Uncharacterized protein (A0A287TUX2), Hordeum vulgare

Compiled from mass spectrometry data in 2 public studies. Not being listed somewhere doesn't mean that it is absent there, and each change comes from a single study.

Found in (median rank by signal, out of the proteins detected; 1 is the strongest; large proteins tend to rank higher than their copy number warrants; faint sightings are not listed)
- root  no. 980 of 1900 (1 study)
- shoot  no. 1100 of 1800 (1 study)
- root tip  no. 2400 of 3900 (1 study)